== ADK – Adenosine kinase in Oryctolagus cuniculus [G1SY88] ==

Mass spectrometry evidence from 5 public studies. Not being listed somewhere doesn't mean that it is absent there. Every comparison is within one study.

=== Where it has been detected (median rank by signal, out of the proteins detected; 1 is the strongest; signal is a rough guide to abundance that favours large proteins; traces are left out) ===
- liver	no. 190 of 800 (3 studies, 170 to 410)
- liver (Oryctolagus cuniculus with Rabbit haemorrhagic disease virus)	no. 470 of 1200 (1 study)
- heart left ventricle	no. 1500 of 4300 (1 study)

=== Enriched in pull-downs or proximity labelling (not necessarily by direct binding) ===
- Oxa1 presequence-DHFR pull-down vs DHFR alone — anti-DHFR immunoprecipitates from rabbit reticulocyte lysate containing in vitro synthesized DHFR — quantified only in Oxa1-DHFR (n=3)
- Su9 presequence-DHFR pull-down vs DHFR alone — anti-DHFR immunoprecipitates from rabbit reticulocyte lysate containing in vitro synthesized DHFR — quantified only in Su9-DHFR (n=3)